Title: Rattus norvegicus Transcription factor MafA (Mafa)

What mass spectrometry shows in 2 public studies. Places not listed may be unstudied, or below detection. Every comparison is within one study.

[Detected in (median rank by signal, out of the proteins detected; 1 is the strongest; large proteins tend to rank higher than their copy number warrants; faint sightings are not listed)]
- INS-1E cells; #2900 of 10000 (1 study)

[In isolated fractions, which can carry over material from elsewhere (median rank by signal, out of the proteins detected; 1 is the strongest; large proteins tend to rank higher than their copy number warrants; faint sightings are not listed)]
- INS-1E cells, nucleus; #500 of 9300 (1 study)

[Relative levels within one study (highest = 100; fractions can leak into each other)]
- fractions of INS-1E cells: nucleus 100, whole 7, membranes 4, cytoplasm 1

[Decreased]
- thapsigargin 200 nM (16 h) vs untreated — rat INS-1E insulinoma cells — 3.4-fold (n=2)
- thapsigargin 200 nM (24 h) vs untreated — rat INS-1E insulinoma cells — 4.8-fold (n=2)
- palmitate 0.4 mM (24 h) vs untreated — rat INS-1E insulinoma cells — 1.4-fold (n=2)

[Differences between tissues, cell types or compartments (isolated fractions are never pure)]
- cytoplasm vs total lysate — Rattus norvegicus INS-1E cells — 20-fold lower (n=3)
- membrane fraction vs total lysate — Rattus norvegicus INS-1E cells — 1.6-fold lower (n=3)
- nucleus vs total lysate — Rattus norvegicus INS-1E cells — 14-fold higher (n=3)